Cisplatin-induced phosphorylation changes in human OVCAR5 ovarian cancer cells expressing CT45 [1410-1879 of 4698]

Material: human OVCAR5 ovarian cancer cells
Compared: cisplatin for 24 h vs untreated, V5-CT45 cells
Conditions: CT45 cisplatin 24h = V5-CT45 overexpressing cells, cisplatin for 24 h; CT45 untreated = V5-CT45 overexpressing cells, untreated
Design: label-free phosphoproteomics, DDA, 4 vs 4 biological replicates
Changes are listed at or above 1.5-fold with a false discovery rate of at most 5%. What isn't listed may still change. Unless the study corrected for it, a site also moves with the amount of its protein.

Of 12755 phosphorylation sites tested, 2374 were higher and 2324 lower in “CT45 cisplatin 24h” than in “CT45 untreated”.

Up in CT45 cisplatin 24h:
TRA2A S20 [Q13595]: 3.7x; GRB7 S76 [Q14451]: 3.7x; THUMPD3 S215 [Q9BV44]: 3.7x; PHF3 S1614 [Q92576]: 3.7x; REPS1 S475 [Q96D71]: 3.7x; MDC1 S376 [Q14676]: 3.7x; SETX S1017 and/or S1019 [Q7Z333]: 3.7x; SMTN S251 [P53814]: 3.7x; SF1 S80 [Q15637]: 3.7x; IWS1 S287 [Q96ST2]: 3.7x; BRD1 S803 [O95696]: 3.7x; TRIM24 S768 [O15164]: 3.7x; ARHGAP5 S1176 [Q13017]: 3.7x; PCYT1A S343 [P49585]: 3.7x; PHAX S364 [Q9H814]: 3.7x; KRT8 S258 [P05787]: 3.7x; DLGAP5 S806 [Q15398]: 3.7x; DLGAP5 S812 [Q15398]: 3.7x; C2CD5 S280 [Q86YS7]: 3.7x; LAD1 S38 [O00515]: 3.7x; ARHGAP29 S589 [Q52LW3]: 3.7x; MATR3 S766 [P43243]: 3.7x; BIVM-ERCC5 T764 [R4GMW8]: 3.7x; FRMD3 S365 [A2A2Y4]: 3.7x; RABL6 S454 [Q3YEC7]: 3.7x; ZC3H11A S495 [O75152]: 3.7x; RSL1D1 S396 [O76021]: 3.7x; SRRM2 S1443 [Q9UQ35]: 3.7x; RREB1 S1219 [Q92766]: 3.7x.
SLC9A1 S783 [P19634]: 3.7x; PRP4K S23 [Q13523]: 3.7x; NCOA7 S183 [Q8NI08]: 3.6x; ERC1 S21 [Q8IUD2]: 3.6x; ATN1 S79 [P54259]: 3.6x; GEMIN5 S778 [Q8TEQ6]: 3.6x; HECTD4 S3395 [Q9Y4D8]: 3.6x; PDXDC1 S721 [Q6P996]: 3.6x; CTTN T401 [Q14247]: 3.6x; SLC4A7 S403 [Q9Y6M7]: 3.6x; IL1RAP S556 [Q9NPH3]: 3.6x; PDLIM5 S309 [Q96HC4]: 3.6x; TOP2B S1400 [Q02880]: 3.6x; TCOF1 T173 [Q13428]: 3.6x; ATF2 T69 [P15336]: 3.6x; TNKS1BP1 S353 [Q9C0C2]: 3.6x; SH3BP1 S175 [Q9Y3L3]: 3.6x; LSR S385 [Q86X29]: 3.6x; FXR2 S603 [P51116]: 3.6x; IRS1 S629 [P35568]: 3.6x; RBL2 S982 [Q08999]: 3.6x; RBL2 T986 [Q08999]: 3.6x; PLEKHA7 S565 and/or S569 [Q6IQ23]: 3.6x; TNKS1BP1 S1621 [Q9C0C2]: 3.6x; RELL1 S157 [Q8IUW5]: 3.6x; NFIC S333 [P08651]: 3.6x; SRRM2 S1582 [Q9UQ35]: 3.6x; BCL9L S942 [Q86UU0]: 3.6x; BRD1 T804 [O95696]: 3.6x.
TNFAIP2 S5 [Q03169]: 3.6x; KDM2B S497 [Q8NHM5]: 3.6x; MEPCE S69 [Q7L2J0]: 3.6x; JADE3 S566 [Q92613]: 3.6x; NCOA3 S636 [Q9Y6Q9]: 3.6x; C2CD5 S659 [Q86YS7]: 3.6x; SRSF9 S193 [Q13242]: 3.6x; PI4K2A S51 [Q9BTU6]: 3.6x; PPP2R5A S42 [Q15172]: 3.6x; CMTM8 S17 [Q8IZV2]: 3.6x; PAF1 S394 [Q8N7H5]: 3.5x; RBL1 S1037 [P28749]: 3.5x; MIDEAS S700 and/or T704 [Q6PJG2]: 3.5x; TNKS1BP1 S1620 [Q9C0C2]: 3.5x; PKP3 S313 [Q9Y446]: 3.5x; LSR S530 [Q86X29]: 3.5x; TRIP10 S299 [Q15642]: 3.5x; MID1 S96 [O15344]: 3.5x; RAB13 S178 [P51153]: 3.5x; TNS3 S1149 [Q68CZ2]: 3.5x; RPS6KA1 T359 [Q15418]: 3.5x; TPRN S264 [Q4KMQ1]: 3.5x; SMARCAD1 S212 [Q9H4L7]: 3.5x; PAFAH1B2 S2 [P68402]: 3.5x; TNKS1BP1 S1383 [Q9C0C2]: 3.5x; ATN1 S101 [P54259]: 3.5x; NHSL3 S673 [Q9P206]: 3.5x; TP53BP1 S1104 [Q12888]: 3.5x; PHAX S14 [Q9H814]: 3.5x.
SBNO1 S692 [A3KN83]: 3.5x; SART1 S474 and/or S486 [O43290]: 3.5x; ST13 S75 [P50502]: 3.5x; MYO9B S1267 [Q13459]: 3.5x; GBF1 S1312 [Q92538]: 3.5x; SRRM2 S990 [Q9UQ35]: 3.5x; PPP1R12A S509 [O14974]: 3.5x; WNK1 S2029 [Q9H4A3]: 3.5x; SMARCAD1 S39 [Q9H4L7]: 3.5x; UBAP2L S453 [Q14157]: 3.5x; SSBP4 T355 [Q9BWG4]: 3.5x; NMT1 S69 [P30419]: 3.5x; ZC3H11A S759 [O75152]: 3.5x; PIAS1 S483 [O75925]: 3.5x; MPRIP S220 [Q6WCQ1]: 3.5x; TBC1D10A S40 [Q9BXI6]: 3.5x; IRF2BPL S215 [Q9H1B7]: 3.5x; PKP4 S236 [Q99569]: 3.5x; SRSF5 S250 [Q13243]: 3.5x; KIDINS220 S882 [Q9ULH0]: 3.5x; NOL8 T888 [Q76FK4]: 3.5x; GATAD2B S122 [Q8WXI9]: 3.5x; TPX2 S121 and/or S125 [Q9ULW0]: 3.4x; GRB7 S13 [Q14451]: 3.4x; HIRIP3 S196 [Q9BW71]: 3.4x; DSTN S3 [P60981]: 3.4x; UBAP2L S605 [Q14157]: 3.4x; MPRIP S224 [Q6WCQ1]: 3.4x; RAI1 S339 [Q7Z5J4]: 3.4x.
SPEN S2366 [Q96T58]: 3.4x; TTC7B S673 [Q86TV6]: 3.4x; KIF2A T78 [O00139]: 3.4x; RAD51AP1 S120 [Q96B01]: 3.4x; TTC7B S625 [Q86TV6]: 3.4x; TTC7B S629 [Q86TV6]: 3.4x; RSL1D1 T423 [O76021]: 3.4x; TJP2 S398 [Q9UDY2]: 3.4x; TRA2B/TRA2A S266 [P62995]: 3.4x; TNKS1BP1 S1666 [Q9C0C2]: 3.4x; MORC2 S743 [Q9Y6X9]: 3.4x; CHTF18 S64 [Q8WVB6]: 3.4x; KRR1 S5 [Q13601]: 3.4x; SRSF7 S194 [Q16629]: 3.4x; IWS1 S289 [Q96ST2]: 3.4x; UNG S64 [P13051]: 3.4x; SBNO1 S689 [A3KN83]: 3.4x; KIF1C S674 and/or S676 [O43896]: 3.4x; RBM5 S621 [P52756]: 3.4x; RNASEH1 S76 [O60930]: 3.4x; TLE3 S245 [Q04726]: 3.4x; TLE3 S240 [Q04726]: 3.4x; TPX2 T369 [Q9ULW0]: 3.4x; STX7 S126 [O15400]: 3.4x; ILF3 S477 [Q12906]: 3.4x; TP53BP1 S1219 [Q12888]: 3.4x; TP53BP1 S1216 [Q12888]: 3.4x; DLGAP5 S777 [Q15398]: 3.4x; IWS1 S159 [Q96ST2]: 3.4x.
PGRMC2 S208 [O15173]: 3.4x; RBM15B S265 [Q8NDT2]: 3.4x; MCM2 S40 [P49736]: 3.4x; SRRM2 T1231 [Q9UQ35]: 3.4x; SRRM2 S2690 [Q9UQ35]: 3.4x; KIAA1217 S1044 [Q5T5P2]: 3.4x; EEPD1 S110 [Q7L9B9]: 3.4x; MAP3K7 S454 [O43318]: 3.4x; TOX4 S182 [O94842]: 3.4x; XPO6 S224 [Q96QU8]: 3.3x; PHF21A S447 [Q96BD5]: 3.3x; SMARCC1 S822 [Q92922]: 3.3x; SPEN S2493 [Q96T58]: 3.3x; FIP1L1 T494 [Q6UN15]: 3.3x; CHD4 S1531 [Q14839]: 3.3x; CHTF18 S73 [Q8WVB6]: 3.3x; HLTF S398 [Q14527]: 3.3x; PXN S137 [P49023]: 3.3x; TRPS1 S1085 [Q9UHF7]: 3.3x; RABL6 S470 [Q3YEC7]: 3.3x; FKBP5 S13 [Q13451]: 3.3x; SCRIB S1226 [Q14160]: 3.3x; SRSF7 S196 [Q16629]: 3.3x; PSIP1 S106 [O75475]: 3.3x; RAPGEF6 S1237 [Q8TEU7]: 3.3x; KDM3B S744 [Q7LBC6]: 3.3x; ZNF608 T636 [Q9ULD9]: 3.3x; RANBP2 S786 [P49792]: 3.3x; SEC31A S532 [O94979]: 3.3x.
SP100 S231 [P23497]: 3.3x; ARHGAP45 S25 [Q92619]: 3.3x; DNTTIP2 S145 [Q5QJE6]: 3.3x; EPB41L1 S541 [Q9H4G0]: 3.3x; IRS1 S330 [P35568]: 3.3x; ARHGEF10 S1285 [O15013]: 3.3x; EP300 S1038 [Q09472]: 3.3x; MAP1A S612 [P78559]: 3.3x; SMARCAD1 S214 [Q9H4L7]: 3.3x; ITGB4 S1498 [P16144]: 3.3x; TJP1 S899 [Q07157]: 3.3x; OTUD4 S1024 [Q01804]: 3.3x; TNKS1BP1 S1385 [Q9C0C2]: 3.3x; DUSP6 S351 [Q16828]: 3.3x; BAZ2A S496 [Q9UIF9]: 3.3x; SRRM2 S437 [Q9UQ35]: 3.3x; FOXK1 T436 [P85037]: 3.3x; SRRM2 T866 [Q9UQ35]: 3.3x; FOXK1 S441 [P85037]: 3.3x; TBC1D9B S432 [Q66K14]: 3.3x; SMC1A S360 [Q14683]: 3.3x; SRRM2 S1444 [Q9UQ35]: 3.3x; RUNDC1 S75 [Q96C34]: 3.3x; CDK13 S315 and/or S317 [Q14004]: 3.3x; GPATCH8 S1033 [Q9UKJ3]: 3.2x; KDM2B T493 [Q8NHM5]: 3.2x; PSMD1 T311 [Q99460]: 3.2x; RSF1 T1305 [Q96T23]: 3.2x; NDRG3 S334 [Q9UGV2]: 3.2x.
ANKRD11 S1983 and/or S1990 [Q6UB99]: 3.2x; NCOR1 S1981 [O75376]: 3.2x; KAT7 S80 [O95251]: 3.2x; ZNF768 S139 [Q9H5H4]: 3.2x; CASC3 S373 [O15234]: 3.2x; ZC3H18 S78 [Q86VM9]: 3.2x; TTC7B S630 [Q86TV6]: 3.2x; DCAF6 T654 and/or S657 [Q58WW2]: 3.2x; KMT2A S1056 [Q03164]: 3.2x; SUPT16H S979 [Q9Y5B9]: 3.2x; ARFGEF1 S397 [Q9Y6D6]: 3.2x; C2CD5 T278 [Q86YS7]: 3.2x; TJP2 S1068 [Q9UDY2]: 3.2x; RANBP9 S483 [Q96S59]: 3.2x; PCM1 S68 [Q15154]: 3.2x; PKP4 S139 [Q99569]: 3.2x; PCDH1 S973 [Q08174]: 3.2x; MAP7D1 T371 [Q3KQU3]: 3.2x; ARHGAP32 S709 [A7KAX9]: 3.2x; TAF6 S636 [P49848]: 3.2x; NHSL3 S669 [Q9P206]: 3.2x; TJP2 S413 [Q9UDY2]: 3.2x; UBR4 S2892 [Q5T4S7]: 3.2x; C17orf75 S19 [Q9HAS0]: 3.2x; KDM1B S13 [Q8NB78]: 3.2x; DGCR8 T371 [Q8WYQ5]: 3.2x; EPS8 T629 [Q12929]: 3.2x; PDXDC1 S722 [Q6P996]: 3.2x; POM121C S328 [A8CG34]: 3.2x.
SIPA1L1 S1588 [O43166]: 3.2x; FXR2 S601 [P51116]: 3.2x; SRSF10 S131 [O75494]: 3.2x.

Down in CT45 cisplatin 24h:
ICE1 S533 [Q9Y2F5]: 3x; KRT20 S13 [P35900]: 3x; MRTFA S156 [Q969V6]: 3x; KAT6A S954 [Q92794]: 3x; ZNF638 S1400 [Q14966]: 3x; ARHGAP29 S559 [Q52LW3]: 3x; SLC4A7 S1176 [Q9Y6M7]: 3x; PSMF1 S153 [Q92530]: 3x; ANKRD11 S505 [Q6UB99]: 3x; YWHAE S210 [P62258]: 3x; MLPH S337 [Q9BV36]: 3x; CHAMP1 S436 [Q96JM3]: 3x; NOP2 S786 [P46087]: 3x; R3HDM1 S111 [Q15032]: 3x; H1-10 S2 [Q92522]: 3x.
RSAD1 S30 [Q9HA92]: 3x; FASN S974 [P49327]: 3x; ANXA2 T3 [P07355]: 3x; ENSA S43 [O43768]: 3x; ATP7A S357 [Q04656]: 3x; DHX8 S460 [Q14562]: 3x; ACLY S455 [P53396]: 3x; SIK2 S342 [Q9H0K1]: 3x; ASAP1 S1008 [Q9ULH1]: 3x; SORL1 S82 [Q92673]: 3x; DSG2 S703 [Q14126]: 2.9x; HNRNPK S216 [P61978]: 2.9x; PPP1R9B S100 [Q96SB3]: 2.9x; KMT2E S837 [Q8IZD2]: 2.9x; SPRY4 S280 [Q9C004]: 2.9x.
AHCTF1 S1142 [Q8WYP5]: 2.9x; SLC35B2 S427 [Q8TB61]: 2.9x; MACF1 S3959 [H3BQK9]: 2.9x; MEAK7 S425 [Q6P9B6]: 2.9x; SMTN S792 [P53814]: 2.9x; HIP1 S320 [O00291]: 2.9x; APC S780 [P25054]: 2.9x; FOSL1 S74 [P15407]: 2.9x; EIF4B S93 [P23588]: 2.9x; PPP6R3 S579 [Q5H9R7]: 2.9x; USP24 S2561 [Q9UPU5]: 2.9x; AKAP10 S281 [O43572]: 2.9x; ZBED4 S640 [O75132]: 2.9x; SENP5 S465 [Q96HI0]: 2.9x; MSH6 S830 [P52701]: 2.9x.
LUZP1 S932 [Q86V48]: 2.9x; VIM S430 [P08670]: 2.9x; PLEKHG3 S827 [A1L390]: 2.9x; NOLC1 S686 [Q14978]: 2.9x; TBC1D8B S1035 [Q0IIM8]: 2.9x; H1-3 S2 [P16402]: 2.9x; FAM193A S1144 [P78312]: 2.9x; RAI14 S412 [Q9P0K7]: 2.9x; PKMYT1 S160 [Q99640]: 2.9x; PRRC2A S1219 [P48634]: 2.9x; JPT2 S69 [Q9H910]: 2.9x; SEPTIN9 S22 [Q9UHD8]: 2.9x; GRSF1 S335 [Q12849]: 2.9x; EPB41L1 S510 [Q9H4G0]: 2.9x; PRKCA S13 [P17252]: 2.9x.
LARP1 S824 [Q6PKG0]: 2.9x; MYH10 S1937 [P35580]: 2.9x; ARHGEF16 S107 [Q5VV41]: 2.9x; CAMSAP3 S487 [Q9P1Y5]: 2.9x; PHRF1 S455 [Q9P1Y6]: 2.9x; CSNK1D S331 [P48730]: 2.9x; SIK3 S551 [Q9Y2K2]: 2.9x; BPTF S1231 [Q12830]: 2.9x; VCPIP1 S768 [Q96JH7]: 2.9x; STIM1 S257 [Q13586]: 2.9x; MFF S157 [Q9GZY8]: 2.9x; KIAA0586 S183 [Q9BVV6]: 2.9x; TFDP1 S23 [Q14186]: 2.9x; AKAP11 S1580 [Q9UKA4]: 2.9x; SPAG9 S594 [O60271]: 2.9x.
MTSS2 S456 [Q765P7]: 2.9x; PRKCD S664 [Q05655]: 2.9x; SLC12A2 S940 [P55011]: 2.9x; PKMYT1 S50 [Q99640]: 2.9x; STIM2 S719 [Q9P246]: 2.9x; AHNAK2 S1583 [Q8IVF2]: 2.9x; EPS15L1 S229 [Q9UBC2]: 2.9x; SLC7A11 S26 [Q9UPY5]: 2.9x; SLC20A2 S316 [Q08357]: 2.9x; EPS8L1 S552 [Q8TE68]: 2.9x; RPS6KB2 S423 [Q9UBS0]: 2.9x; ARPP19 S104 [P56211]: 2.8x; TMPO S385 [P42167]: 2.8x; PNN S450 [Q9H307]: 2.8x; WDR33 S7 [Q9C0J8]: 2.8x.
RBMX S337 [P38159]: 2.8x; MLPH S552 [Q9BV36]: 2.8x; MTMR3 S903 [Q13615]: 2.8x; CDCA2 S977 [Q69YH5]: 2.8x; PSMC5 S120 [P62195]: 2.8x; LAMTOR1 S27 [Q6IAA8]: 2.8x; VDAC2 S115 [P45880]: 2.8x; BDP1 S2227 [A6H8Y1]: 2.8x; MYBBP1A S775 [Q9BQG0]: 2.8x; STXBP5 S759 [Q5T5C0]: 2.8x; SSRP1 S659 [Q08945]: 2.8x; RBM14 S618 [Q96PK6]: 2.8x; SCEL S389 [O95171]: 2.8x; FTSJ1 S328 [Q9UET6]: 2.8x; UHRF2 S95 [Q96PU4]: 2.8x.
TCP1 S551 [P17987]: 2.8x; RNF2 S143 [Q99496]: 2.8x; BTF3 S201 [P20290]: 2.8x; CAD S1859 [P27708]: 2.8x; LATS2 S576 [Q9NRM7]: 2.8x; REEP4 S152 [Q9H6H4]: 2.8x; OSBP S240 [P22059]: 2.8x; RASSF8 S387 [Q8NHQ8]: 2.8x; CLDN4 S194 [O14493]: 2.8x; TNKS1BP1 S712 [Q9C0C2]: 2.8x; NPM1 S4 [P06748]: 2.8x; H1-10 S31 [Q92522]: 2.8x; PARD3 S852 [Q8TEW0]: 2.8x; VIM S29 [P08670]: 2.8x; IRF2BP2 S318 [Q7Z5L9]: 2.8x.
CCDC85C S246 [A6NKD9]: 2.8x; POLG S1201 [P54098]: 2.8x; GLYR1 S130 [Q49A26]: 2.8x; AHNAK S539 [Q09666]: 2.8x; PLCL2 S1113 [Q9UPR0]: 2.8x; MCM3 S160 [P25205]: 2.8x; RASAL2 S665 [Q9UJF2]: 2.8x; ITPRID2 S668 [P28290]: 2.8x; MAP4 S928 [P27816]: 2.8x; ALDH3B2 S352 [P48448]: 2.8x; PPP2R5B S16 [Q15173]: 2.8x; MDC1 T1671 [Q14676]: 2.8x; ALDOA S39 [P04075]: 2.8x; ESF1 S198 [Q9H501]: 2.8x; PRKAR1B S3 [P31321]: 2.8x.
MYCBP2 S1624 [O75592]: 2.8x; PLXNB3 T1545 and/or T1547 [Q9ULL4]: 2.8x; KIAA1671 S1441 [Q9BY89]: 2.8x; CARMIL1 S1290 [Q5VZK9]: 2.8x; SERBP1 S203 [Q8NC51]: 2.8x; PUM1 S124 [Q14671]: 2.8x; TUBA1B/TUBA4A S340 [P68363]: 2.8x; BCORL1 S753 [A0A075B6Q3]: 2.8x; HERC1 S1491 [Q15751]: 2.8x; SMARCAD1 S79 [Q9H4L7]: 2.8x; OSBPL3 S11 [Q9H4L5]: 2.8x; KLC2 S582 [Q9H0B6]: 2.8x; ACAP2 S521 [Q15057]: 2.8x; HSPH1 S852 [Q92598]: 2.8x; THRAP3 S560 [Q9Y2W1]: 2.8x.
RANBP2 S1509 [P49792]: 2.8x; ZNF644 S1000 [Q9H582]: 2.8x; BRD4 S1117 [O60885]: 2.7x; ZNF800 S426 [Q2TB10]: 2.7x; PNN S347 [Q9H307]: 2.7x; TMEM237 S104 [Q96Q45]: 2.7x; BCAR1 S639 [P56945]: 2.7x; AHNAK S3326 [Q09666]: 2.7x; MCM7 S500 [P33993]: 2.7x; ASH1L S570 [Q9NR48]: 2.7x; AHNAK2 S280 [Q8IVF2]: 2.7x; STRIP2 S318 [Q9ULQ0]: 2.7x; CAAP1 S312 [Q9H8G2]: 2.7x; ANKHD1 S1679 [Q8IWZ3]: 2.7x; GPATCH11 S141 [Q8N954]: 2.7x.
CRIP2 S115 [P52943]: 2.7x; TOP1 S394 [P11387]: 2.7x; FLNB S2478 [O75369]: 2.7x; RBM14 T206 [Q96PK6]: 2.7x; MAP3K20 S593 [Q9NYL2]: 2.7x; EHBP1 S710 [Q8NDI1]: 2.7x; NCOR1 S1281 [O75376]: 2.7x; NASP S503 [P49321]: 2.7x; EPB41L2 S715 [O43491]: 2.7x; ANKRD17 S1709 [O75179]: 2.7x; MTCL1 S1514 [Q9Y4B5]: 2.7x; CMTM7 S2 [Q96FZ5]: 2.7x; DENND4C S989 [Q5VZ89]: 2.7x; HDLBP S904 [Q00341]: 2.7x; SCAF1 S239 [Q9H7N4]: 2.7x.
GFPT1 S261 [Q06210]: 2.7x; Q9Y2S0-2 S104: 2.7x; WASHC2C S498 [Q9Y4E1]: 2.7x; EIF4B S597 [P23588]: 2.7x; HNRNPK S379 [P61978]: 2.7x; AKAP11 T981 [Q9UKA4]: 2.7x; IRS1 S3 [P35568]: 2.7x; USP33 S377 [Q8TEY7]: 2.7x; UTP14A S569 [Q9BVJ6]: 2.7x; SON S2181 [P18583]: 2.7x; ARHGAP23 S598 [Q9P227]: 2.7x; NUP153 S529 [P49790]: 2.7x; ANKLE2 S866 [Q86XL3]: 2.7x; EHBP1L1 S964 [Q8N3D4]: 2.7x; SIK3 S626 [Q9Y2K2]: 2.7x.
AMOTL2 S759 [Q9Y2J4]: 2.7x; TAF3 S243 [Q5VWG9]: 2.7x; TERF2IP S203 [Q9NYB0]: 2.7x; CEP152 S1461 [O94986]: 2.7x; LMNB2 S5 [J9JID7]: 2.7x; IARS1 S1047 [P41252]: 2.7x; MACIR S167 [Q96GV9]: 2.7x; BRMS1 S237 [Q9HCU9]: 2.7x; PRKD3 S735 [O94806]: 2.7x; DENND4C S1325 [Q5VZ89]: 2.7x; ZMYM4 S1181 [Q5VZL5]: 2.7x; NPM1 S227 [P06748]: 2.7x; UBA5 S358 [Q9GZZ9]: 2.7x; PER2 S977 [O15055]: 2.7x; ABCF1 S166 [Q8NE71]: 2.7x.
U2SURP T5 [O15042]: 2.7x; MPZL1 S219 [O95297]: 2.7x; EIF5 S10 [P55010]: 2.7x; SKIC2 S256 [Q15477]: 2.7x; ARHGAP45 S951 [Q92619]: 2.7x; RAB11FIP1 S545 [Q6WKZ4]: 2.7x; TBC1D1 S237 [Q86TI0]: 2.7x; RB1 T373 [P06400]: 2.7x; NCAPH S87 [Q15003]: 2.7x; FAM111B S11 [Q6SJ93]: 2.7x; NMI S16 [Q13287]: 2.7x; SYNE2 S6349 [Q8WXH0]: 2.7x; NELFE S251 [P18615]: 2.7x; TMEM237 S49 [Q96Q45]: 2.7x; NUP153 S217 [P49790]: 2.7x.
H1-4/H1-5/H1-3/… S104 [P10412]: 2.7x; ANKRD30BL S5 [A7E2S9]: 2.7x; UHRF2 S93 [Q96PU4]: 2.7x; PPP2R5B S20 [Q15173]: 2.7x; ZNF609 S560 [O15014]: 2.7x; SUPT5H S666 [O00267]: 2.7x; RBMX S352 [P38159]: 2.7x; RPRD2 S665 [Q5VT52]: 2.7x; FDXR S38 [J3KTA3]: 2.6x; NADK S46 [O95544]: 2.6x.